== Arabidopsis thaliana NIFU4 – NifU-like protein 4, mitochondrial [Q9LIG6] ==

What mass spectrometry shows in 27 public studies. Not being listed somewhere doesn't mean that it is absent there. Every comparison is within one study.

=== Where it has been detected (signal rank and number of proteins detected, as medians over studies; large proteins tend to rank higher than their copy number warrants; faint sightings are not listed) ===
  whole plant — no. 1600 of 7700 (2 studies, 1200 to 2100)
  mature pollen — no. 1300 of 3700 (1 study)
  cultured cells — no. 2000 of 5100 (2 studies, 1800 to 2300)
  seedling — no. 2300 of 5000 (9 studies, middle half 2200 to 2500)
  seed — no. 3000 of 7800 (1 study)
  leaf epidermis — no. 2100 of 3700 (1 study)
  leaf epidermis (Arabidopsis thaliana with Fusarium graminearum) — no. 2100 of 3600 (1 study)
  leaf — no. 2300 of 3700 (3 studies, 1800 to 2300)
  shoot — no. 2900 of 5200 (2 studies, 2800 to 2900)
  root — no. 4000 of 7600 (3 studies, 2600 to 4700)

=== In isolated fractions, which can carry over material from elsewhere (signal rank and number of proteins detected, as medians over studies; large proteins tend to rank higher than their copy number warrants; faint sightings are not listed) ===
  cell suspension culture, soluble fraction — no. 1500 of 6000 (1 study)

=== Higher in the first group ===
  imbibed (48 h) vs after-ripened seeds, monosomal fraction [seeds of Arabidopsis thaliana accession Cvi-0]: 2.1x (n=3)
  var1-1 mutant vs wild type, under cold stress at 12 °C [whole Arabidopsis thaliana plants]: quantified only in var1 cold (n=3)

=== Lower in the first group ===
  96 h white light vs 0 h (etiolated) [whole seedlings of Arabidopsis thaliana Col-0 grown 3 days in the dark]: 1.6x (n=3)

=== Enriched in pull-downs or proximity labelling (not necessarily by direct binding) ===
  IMTACT affinity-purified vs crude mitochondrial fraction, flower buds [mitochondria from flower buds of Arabidopsis thaliana expressing the IMTACT construct]: 2.9x (n=4)
  MTF BirA mitochondrial pull-down vs wild-type control pull-down [streptavidin pull-downs of mitochondria from Arabidopsis thaliana root cell cultures]: 2.3x (n=3)
  mRACE pull-down of MTF-labelled mitochondria vs wild-type negative control, root cultures [mRACE affinity purifications from Arabidopsis thaliana root cultures]: 3.3x (n=3)
  mRACE pull-down of MTF-labelled mitochondria vs wild-type negative control, seedlings [mRACE affinity purifications from seedlings of Arabidopsis thaliana]: 6.8x (n=4)